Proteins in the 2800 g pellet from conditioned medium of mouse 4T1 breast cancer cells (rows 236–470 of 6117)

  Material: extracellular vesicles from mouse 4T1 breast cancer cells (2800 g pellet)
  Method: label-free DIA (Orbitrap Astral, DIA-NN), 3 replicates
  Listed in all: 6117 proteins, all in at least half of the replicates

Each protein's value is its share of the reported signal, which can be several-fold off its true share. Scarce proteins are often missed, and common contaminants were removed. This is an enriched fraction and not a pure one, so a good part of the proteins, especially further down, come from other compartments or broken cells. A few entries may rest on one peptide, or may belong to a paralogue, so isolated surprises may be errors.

  Rpl23 [P62830]; 0.089%, annotated in: cytoplasm
  Uqcrc1 [Q9CZ13]; 0.088%, annotated in: mitochondrion
  Ppib [P24369]; 0.088%, annotated in: endoplasmic reticulum and melanosome
  Arhgdia [Q99PT1]; 0.088%, annotated in: cytoplasm
  Spcs1 [Q9D958]; 0.087%, annotated in: endoplasmic reticulum
  Anxa11 [P97384]; 0.086%, annotated in: cytoplasm and melanosome
  Ruvbl1 [P60122]; 0.086%, annotated in: nucleus and nucleoplasm
  Slc25a1 [Q8JZU2]; 0.085%, annotated in: mitochondrion
  Rpl27 [P61358]; 0.085%, annotated in: cytoplasm and cytosol
  Alcam [Q61490]; 0.084%, annotated in: cell membrane and cell projection
  Ywhaq [P68254]; 0.084%, annotated in: cytoplasm
  Uqcrc2 [Q9DB77]; 0.083%, annotated in: mitochondrion
  Tpm4 [Q6IRU2]; 0.083%, annotated in: cytoplasm and cytoskeleton
  Dld [O08749]; 0.082%, annotated in: mitochondrion and nucleus
  Lman1 [Q9D0F3]; 0.08%, annotated in: endoplasmic reticulum and Golgi
  Ly75 [Q60767]; 0.08%, annotated in: membrane
  Ndufb5 [Q9CQH3]; 0.079%, annotated in: mitochondrion
  Rpl3 [P27659]; 0.079%, annotated in: nucleus and nucleolus
  Krt8 [P11679]; 0.079%, annotated in: cytoplasm and nucleus
  Acaa2 [Q8BWT1]; 0.079%, annotated in: mitochondrion
  Ran [P62827]; 0.079%, annotated in: nucleus and cytoplasm
  Selenoi [Q80TA1]; 0.078%, annotated in: endoplasmic reticulum
  Eif3k [Q9DBZ5]; 0.077%, annotated in: nucleus and cytoplasm
  Cldn3 [Q9Z0G9]; 0.077%, annotated in: cell junction and tight junction
  Rpl8 [P62918]; 0.077%, annotated in: cytoplasm
  Prxl2a [Q9CYH2]; 0.077%, annotated in: cytoplasm and secreted
  Uqcrq [Q9CQ69]; 0.077%, annotated in: mitochondrion
  Gsr [P47791]; 0.076%, annotated in: mitochondrion and cytoplasm
  Pgk1 [P09411]; 0.075%, annotated in: cytoplasm and cytosol
  Phgdh [Q61753]; 0.074%
  Eif3f [Q9DCH4]; 0.074%, annotated in: cytoplasm
  Thbs1 [P35441]; 0.074%, annotated in: secreted and cell surface
  Rpl5 [P47962]; 0.074%, annotated in: cytoplasm and nucleus
  Ruvbl2 [Q9WTM5]; 0.073%, annotated in: nucleus and nucleoplasm
  Gnai2 [P08752]; 0.073%, annotated in: cytoplasm and cytoskeleton
  Itgb5 [O70309]; 0.072%, annotated in: cell membrane
  Vars1 [Q9Z1Q9]; 0.072%
  Cox7a2 [P48771]; 0.071%, annotated in: mitochondrion
  Slc6a6 [O35316]; 0.071%, annotated in: cell membrane
  Apmap [Q9D7N9]; 0.071%, annotated in: membrane
  Far1 [Q922J9]; 0.071%, annotated in: peroxisome
  Rpl21 [O09167]; 0.07%, annotated in: cytoplasm and cytosol
  Slc7a5 [Q9Z127]; 0.07%, annotated in: apical cell membrane and cell membrane
  Dad1 [P61804]; 0.07%, annotated in: endoplasmic reticulum
  Slc25a12 [Q8BH59]; 0.07%, annotated in: mitochondrion
  Sec11a [Q9R0P6]; 0.07%, annotated in: endoplasmic reticulum
  Kpnb1 [P70168]; 0.07%, annotated in: cytoplasm and nucleus
  Immt [Q8CAQ8]; 0.07%, annotated in: mitochondrion
  Glud1 [P26443]; 0.07%, annotated in: mitochondrion and endoplasmic reticulum
  Pa2g4 [P50580]; 0.07%, annotated in: cytoplasm and nucleus
  Cpd [O89001]; 0.07%, annotated in: cell membrane
  Ndufs3 [Q9DCT2]; 0.069%, annotated in: mitochondrion
  Mdh1 [P14152]; 0.069%, annotated in: cytoplasm and cytosol
  Eif2s3x [Q9Z0N1]; 0.069%, annotated in: cytoplasm and cytosol
  Cpne3 [Q8BT60]; 0.069%, annotated in: nucleus and cytoplasm
  Stom [P54116]; 0.069%, annotated in: cell membrane and cytoplasm
  Plec [Q9QXS1]; 0.069%, annotated in: cytoplasm and cytoskeleton
  Sdhb [Q9CQA3]; 0.068%, annotated in: mitochondrion
  Psma6 [Q9QUM9]; 0.068%, annotated in: cytoplasm and nucleus
  Sec61a1 [P61620]; 0.067%, annotated in: endoplasmic reticulum
  Tubb6 [Q922F4]; 0.067%, annotated in: cytoplasm and cytoskeleton
  Arpc4 [P59999]; 0.067%, annotated in: cytoplasm and cytoskeleton
  Arl6ip5 [Q8R5J9]; 0.067%, annotated in: endoplasmic reticulum and cell membrane
  Ncstn [P57716]; 0.066%, annotated in: membrane and cytoplasmic vesicle membrane
  Rps27a [P62983]; 0.066%, annotated in: cytoplasm and nucleus
  Mrpl12 [Q9DB15]; 0.066%, annotated in: mitochondrion
  Tpm3 [P21107]; 0.066%, annotated in: cytoplasm and cytoskeleton
  Nsdhl [Q9R1J0]; 0.065%, annotated in: endoplasmic reticulum and lipid droplet
  Cp [Q61147]; 0.065%, annotated in: secreted
  Krt7 [Q9DCV7]; 0.065%
  Wdr1 [O88342]; 0.065%, annotated in: cytoplasm and cytoskeleton
  Myh14 [Q6URW6]; 0.064%
  Tm9sf3 [Q9ET30]; 0.064%, annotated in: membrane
  Hm13 [Q9D8V0]; 0.064%, annotated in: endoplasmic reticulum and membrane
  Anxa7 [Q07076]; 0.064%
  Preb [Q9WUQ2]; 0.064%, annotated in: endoplasmic reticulum and nucleus
  Psmd3 [P14685]; 0.064%
  Tuba4a [P68368]; 0.064%, annotated in: cytoplasm and cytoskeleton
  Naca [P70670]; 0.064%, annotated in: cytoplasm and nucleus
  Rab11b [P46638]; 0.064%, annotated in: recycling endosome membrane and cytoplasmic vesicle
  Tmed4 [Q8R1V4]; 0.063%, annotated in: endoplasmic reticulum
  Atp5mj [P56379]; 0.063%, annotated in: mitochondrion
  Nme1 [P15532]; 0.063%, annotated in: cytoplasm and nucleus
  Samm50 [Q8BGH2]; 0.063%, annotated in: mitochondrion and cytoplasm
  Atp2b1 [G5E829]; 0.063%, annotated in: cell membrane and basolateral cell membrane
  Ganab [Q8BHN3]; 0.063%, annotated in: endoplasmic reticulum and Golgi
  Psmd8 [Q9CX56]; 0.063%
  Npm1 [Q61937]; 0.063%, annotated in: nucleus and nucleolus
  Ppp2r1a [Q76MZ3]; 0.063%, annotated in: cytoplasm and nucleus
  Cd63 [P41731]; 0.062%, annotated in: cell membrane and lysosome
  Psmd6 [Q99JI4]; 0.062%
  Cyc1 [Q9D0M3]; 0.062%, annotated in: mitochondrion
  Fth1 [P09528]; 0.062%, annotated in: cytoplasm and cytoplasmic vesicle
  Apool [Q78IK4]; 0.062%, annotated in: mitochondrion
  Plet1 [Q8VEN2]; 0.062%, annotated in: apical cell membrane
  Ermp1 [Q3UVK0]; 0.062%, annotated in: endoplasmic reticulum
  Lcp1 [Q61233]; 0.061%, annotated in: cytoplasm and cytoskeleton
  Flot2 [Q60634]; 0.061%, annotated in: cell membrane and membrane
  Atp2a2 [O55143]; 0.061%, annotated in: endoplasmic reticulum and sarcoplasmic reticulum membrane
  Fh [P97807]; 0.061%, annotated in: mitochondrion and cytoplasm
  Eif3e [P60229]; 0.061%, annotated in: cytoplasm and nucleus
  Ndufa13 [Q9ERS2]; 0.061%, annotated in: mitochondrion and nucleus
  Psma4 [Q9R1P0]; 0.061%, annotated in: cytoplasm and nucleus
  Cldn4 [O35054]; 0.061%, annotated in: cell junction and tight junction
  Prps1 [Q9D7G0]; 0.061%
  Pcyox1 [Q9CQF9]; 0.06%, annotated in: lysosome
  Esyt2 [Q3TZZ7]; 0.06%, annotated in: cell membrane and endoplasmic reticulum
  Slc1a5 [P51912]; 0.06%, annotated in: cell membrane and melanosome
  Lamp2 [P17047]; 0.06%, annotated in: lysosome and endosome membrane
  Dstn [Q9R0P5]; 0.059%
  Prdx3 [P20108]; 0.059%, annotated in: mitochondrion and cytoplasm
  Pdcd6 [P12815]; 0.059%, annotated in: endoplasmic reticulum and cytoplasmic vesicle
  Tagln2 [Q9WVA4]; 0.058%
  Hint1 [P70349]; 0.058%, annotated in: cytoplasm and nucleus
  Tmx1 [Q8VBT0]; 0.058%, annotated in: endoplasmic reticulum and mitochondrion
  Nptn [P97300]; 0.057%, annotated in: cell membrane and postsynaptic density
  Hnrnpab [Q99020]; 0.057%, annotated in: nucleus and cytoplasm
  Eef1b [O70251]; 0.057%
  Plscr3 [Q9JIZ9]; 0.057%, annotated in: mitochondrion and nucleus
  Rps11 [P62281]; 0.057%, annotated in: cytoplasm and nucleus
  Rhoa [Q9QUI0]; 0.056%, annotated in: cell membrane and cytoplasm
  Acot7 [Q91V12]; 0.055%, annotated in: cytoplasm and cytosol
  Ptgs1 [P22437]; 0.055%, annotated in: microsome membrane and endoplasmic reticulum
  Eci1 [P42125]; 0.055%, annotated in: mitochondrion
  Pdha1 [P35486]; 0.055%, annotated in: mitochondrion
  Capg [P24452]; 0.055%, annotated in: nucleus and cytoplasm
  Mtap [Q9CQ65]; 0.054%, annotated in: cytoplasm and nucleus
  Psma7 [Q9Z2U0]; 0.054%, annotated in: cytoplasm and nucleus
  Rab14 [Q91V41]; 0.054%, annotated in: recycling endosome and early endosome membrane
  Pcbp1 [P60335]; 0.054%, annotated in: nucleus and cytoplasm
  Ckap4 [Q8BMK4]; 0.054%, annotated in: endoplasmic reticulum and cell membrane
  Erlin2 [Q8BFZ9]; 0.054%, annotated in: endoplasmic reticulum
  Rpl18a [P62717]; 0.054%, annotated in: cytoplasm
  Sptan1 [P16546]; 0.054%, annotated in: cytoplasm and cytoskeleton
  Cept1 [Q8BGS7]; 0.053%, annotated in: endoplasmic reticulum and nucleus
  S100a4 [P07091]; 0.053%, annotated in: secreted and nucleus
  Mpdu1 [Q9R0Q9]; 0.053%, annotated in: membrane
  Mvp [Q9EQK5]; 0.053%, annotated in: cytoplasm and nucleus
  Tmem43 [Q9DBS1]; 0.053%, annotated in: endoplasmic reticulum and nucleus
  Psmb1 [O09061]; 0.053%, annotated in: cytoplasm and nucleus
  Hadh [Q61425]; 0.053%, annotated in: mitochondrion and nucleus
  Uqcrb [Q9D855]; 0.053%, annotated in: mitochondrion
  Tubb4b [P68372]; 0.053%, annotated in: cytoplasm and cytoskeleton
  Rpl36 [P47964]; 0.053%, annotated in: cytoplasm and cytosol
  Prdx6 [O08709]; 0.052%, annotated in: cytoplasm and lysosome
  Pabpc1 [P29341]; 0.052%, annotated in: cytoplasm and stress granule
  Idh3a [Q9D6R2]; 0.052%, annotated in: mitochondrion
  Hsd17b4 [P51660]; 0.052%, annotated in: peroxisome
  Syngr1 [O55100]; 0.051%, annotated in: cytoplasmic vesicle and secretory vesicle
  Fkbp11 [Q9D1M7]; 0.051%, annotated in: membrane
  Nt5e [Q61503]; 0.051%, annotated in: cell membrane
  Ndufb8 [Q9D6J5]; 0.051%, annotated in: mitochondrion
  Ndufb10 [Q9DCS9]; 0.051%, annotated in: mitochondrion
  Ndufs7 [Q9DC70]; 0.051%, annotated in: mitochondrion
  Acadl [P51174]; 0.05%, annotated in: mitochondrion
  Psme1 [P97371]; 0.05%
  Serpinh1 [P19324]; 0.05%, annotated in: endoplasmic reticulum
  Farsb [Q9WUA2]; 0.05%, annotated in: cytoplasm
  Psap [Q61207]; 0.05%, annotated in: secreted and lysosome
  Sypl1 [O09117]; 0.05%, annotated in: cytoplasmic vesicle membrane and melanosome
  St13 [Q99L47]; 0.05%, annotated in: cytoplasm
  Uqcr10 [Q8R1I1]; 0.05%, annotated in: mitochondrion
  Hk2 [O08528]; 0.05%, annotated in: mitochondrion and cytoplasm
  Eif3l [Q8QZY1]; 0.049%, annotated in: cytoplasm
  Slc44a1 [Q6X893]; 0.049%, annotated in: cell membrane and mitochondrion
  Arpc3 [Q9JM76]; 0.049%, annotated in: cytoplasm and cytoskeleton
  Kras [P32883]; 0.049%, annotated in: cell membrane and endomembrane system
  Eif5a [P63242]; 0.049%, annotated in: cytoplasm and nucleus
  Septin2 [P42208]; 0.049%, annotated in: cytoplasm and cytoskeleton
  Nap1l4 [Q78ZA7]; 0.048%, annotated in: nucleus and cytoplasm
  Pgam1 [Q9DBJ1]; 0.048%
  H2-D1 [P01900]; 0.048%, annotated in: membrane
  Msln [Q61468]; 0.048%, annotated in: cell membrane and Golgi
  Ftl1 [P29391]; 0.047%, annotated in: cytoplasm and cytoplasmic vesicle
  Slc7a6 [Q8BGK6]; 0.047%, annotated in: cell membrane
  Psmb5 [O55234]; 0.047%, annotated in: cytoplasm and nucleus
  Psmb6 [Q60692]; 0.047%, annotated in: cytoplasm and nucleus
  Arl8b [Q9CQW2]; 0.047%, annotated in: late endosome membrane and lysosome
  Emc1 [Q8C7X2]; 0.047%, annotated in: endoplasmic reticulum
  Ptgfrn [Q9WV91]; 0.047%, annotated in: endoplasmic reticulum and Golgi
  Rpl29 [P47915]; 0.047%, annotated in: cytoplasm
  Eif2s1 [Q6ZWX6]; 0.047%, annotated in: cytoplasm and stress granule
  Podxl [Q9R0M4]; 0.047%, annotated in: apical cell membrane and cell projection
  Fn1 [P11276]; 0.047%, annotated in: secreted and extracellular space
  Ndufs1 [Q91VD9]; 0.046%, annotated in: mitochondrion
  Septin7 [O55131]; 0.046%, annotated in: cytoplasm and chromosome
  Tmx3 [Q8BXZ1]; 0.046%, annotated in: endoplasmic reticulum
  Cisd2 [Q9CQB5]; 0.046%, annotated in: endoplasmic reticulum and mitochondrion
  Aifm1 [Q9Z0X1]; 0.046%, annotated in: mitochondrion and cytoplasm
  Prkcsh [O08795]; 0.046%, annotated in: endoplasmic reticulum
  Psmb7 [P70195]; 0.046%, annotated in: cytoplasm and nucleus
  Tm9sf2 [P58021]; 0.046%, annotated in: endosome membrane and Golgi
  Psma2 [P49722]; 0.045%, annotated in: cytoplasm and nucleus
  Ctnnb1 [Q02248]; 0.045%, annotated in: cytoplasm and nucleus
  Bst2 [Q8R2Q8]; 0.045%, annotated in: Golgi and cell membrane
  Psma5 [Q9Z2U1]; 0.045%, annotated in: cytoplasm and nucleus
  Krt19 [P19001]; 0.045%
  Eif3m [Q99JX4]; 0.045%, annotated in: cytoplasm
  Csnk2a1 [Q60737]; 0.045%, annotated in: nucleus
  Mal2 [Q8BI08]; 0.045%, annotated in: cell membrane and apical cell membrane
  Slco2a1 [Q9EPT5]; 0.045%, annotated in: cell membrane and basal cell membrane
  Vat1 [Q62465]; 0.045%, annotated in: cytoplasm and mitochondrion
  Ephx1 [Q9D379]; 0.045%, annotated in: microsome membrane and endoplasmic reticulum
  Cdh1 [P09803]; 0.044%, annotated in: cell junction and adherens junction
  Sdha [Q8K2B3]; 0.044%, annotated in: mitochondrion
  Stoml2 [Q99JB2]; 0.044%, annotated in: cell membrane and mitochondrion
  Ndufs2 [Q91WD5]; 0.044%, annotated in: mitochondrion
  Pgrmc2 [Q80UU9]; 0.044%, annotated in: membrane and nucleus
  Actr3 [Q99JY9]; 0.044%, annotated in: cytoplasm and cytoskeleton
  Gprc5a [Q8BHL4]; 0.044%, annotated in: cell membrane
  Eif3h [Q91WK2]; 0.044%, annotated in: cytoplasm
  Bmp1 [P98063]; 0.044%, annotated in: Golgi and secreted
  Clic1 [Q9Z1Q5]; 0.044%, annotated in: nucleus and cytoplasm
  Pebp1 [P70296]; 0.044%, annotated in: cytoplasm
  Pgrmc1 [O55022]; 0.043%, annotated in: microsome membrane and endoplasmic reticulum
  Rpl38 [Q9JJI8]; 0.043%, annotated in: cytoplasm
  Ipo5 [Q8BKC5]; 0.043%, annotated in: cytoplasm and nucleus
  Ywhag [P61982]; 0.043%, annotated in: cytoplasm and cytosol
  Atp5me [Q06185]; 0.043%, annotated in: mitochondrion
  Capza1 [P47753]; 0.043%, annotated in: cytoplasm and cytoskeleton
  Nomo1 [Q6GQT9]; 0.042%, annotated in: endoplasmic reticulum
  Itga5 [P11688]; 0.042%, annotated in: cell membrane and cell junction
  Rps21 [Q9CQR2]; 0.042%, annotated in: cytoplasm and cytosol
  Hsd17b10 [O08756]; 0.042%, annotated in: mitochondrion
  H2-L [P01897]; 0.042%, annotated in: membrane
  Ide [Q9JHR7]; 0.042%, annotated in: cytoplasm and cytosol
  Ppp2ca [P63330]; 0.042%, annotated in: cytoplasm and nucleus
  Gna11 [P21278]; 0.041%, annotated in: cell membrane and cytoplasm
  Vwa5a [Q99KC8]; 0.041%
  Fbln2 [P37889]; 0.041%, annotated in: secreted and extracellular space
  Ghitm [Q91VC9]; 0.041%, annotated in: mitochondrion
  Mcam [Q8R2Y2]; 0.041%, annotated in: membrane
  Eif3a [P23116]; 0.041%, annotated in: cytoplasm and cytoskeleton
  Sod2 [P09671]; 0.041%, annotated in: mitochondrion
  Eif3c [Q8R1B4]; 0.041%, annotated in: cytoplasm